Saccharomyces cerevisiae TRF5 – Poly(A) RNA polymerase protein 1

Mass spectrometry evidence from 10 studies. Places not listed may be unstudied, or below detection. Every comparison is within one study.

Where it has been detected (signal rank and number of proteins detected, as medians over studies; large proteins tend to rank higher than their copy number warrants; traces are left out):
  cultured cells — #2700 of 3900 (3 studies, 1000 to 2700)

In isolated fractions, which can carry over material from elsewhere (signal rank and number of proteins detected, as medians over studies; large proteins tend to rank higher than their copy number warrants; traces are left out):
  cultured cells, chromatin — #1100 of 4600 (1 study)

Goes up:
  2 h recovery vs YPE growth, wild type, in Saccharomyces cerevisiae cells: 2.4× (n=3)
  2 ug/ml tunicamycin (3 h) vs untreated, in whole-cell homogenate of Saccharomyces cerevisiae (strain SSY122) cells grown in SCD medium: quantified only in tunicamycin (n=3)

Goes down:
  desiccated and rehydrated soluble fraction vs total lysate, in clarified lysate of Saccharomyces cerevisiae BY4742 cells from log-phase culture: 3.2× (n=3)

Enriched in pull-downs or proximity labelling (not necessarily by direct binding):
  FLAG-tagged Jlp2 pull-down vs HA-tagged Jlp2 control, in anti-FLAG pull-downs from Saccharomyces cerevisiae cells: 15× (n=4)

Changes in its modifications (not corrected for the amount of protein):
  S557 phosphorylation (P48561): nitrogen starvation vs exponential growth, wild type, in Saccharomyces cerevisiae wild-type cells grown in synthetic dextrose complete medium: 1.6× higher (n=6)
  S9 phosphorylation (P48561): rapamycin for 1 h vs untreated, in npr1 deletion cells, in Saccharomyces cerevisiae cells grown in synthetic dextrose complete medium: 1.7× lower (n=3)
  T611 phosphorylation (P48561): nitrogen starvation vs exponential growth, wild type, in Saccharomyces cerevisiae wild-type cells grown in synthetic dextrose complete medium: 2× higher (n=6)